== ubiquitinyl hydrolase 1 (Usp36) in Rattus norvegicus [A0A0G2K033] ==

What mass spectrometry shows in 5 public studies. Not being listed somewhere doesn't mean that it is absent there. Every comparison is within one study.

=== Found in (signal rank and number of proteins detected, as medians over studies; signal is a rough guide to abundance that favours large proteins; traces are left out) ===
- INS-1E cells [no. 3100 of 10000 (1 study)]
- heart primordium [no. 3000 of 7200 (1 study)]
- primitive heart tube [no. 4000 of 7100 (1 study)]

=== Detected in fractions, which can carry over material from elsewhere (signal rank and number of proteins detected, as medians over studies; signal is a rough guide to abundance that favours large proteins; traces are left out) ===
- INS-1E cells, nucleus [no. 820 of 9300 (1 study)]
- INS-1E cells, membranes [no. 2500 of 9300 (1 study)]

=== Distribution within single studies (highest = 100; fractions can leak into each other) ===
- fractions of INS-1E cells: nucleus 100, membranes 15, whole 11

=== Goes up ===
- iE-DAP (24 h) vs untreated — rat alveolar macrophage NR8383 cells — 1.6× (n=4)

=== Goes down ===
- 3 days of differentiation vs undifferentiated myoblasts — membrane-enriched fraction of rat L6 myoblast cell line differentiated into myotubes — 1.3× (n=3)
- 7-day myotubes vs undifferentiated myoblasts — membrane-enriched fraction of rat L6 myoblast cell line differentiated into myotubes — 1.6× (n=3)
- Torin1 vs untreated, Fam134a knockout — rat RCS chondrosarcoma cells — 1.6× (n=4)

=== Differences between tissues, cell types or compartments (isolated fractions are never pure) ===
- nucleus vs total lysate — Rattus norvegicus INS-1E cells — 8.3× higher (n=3)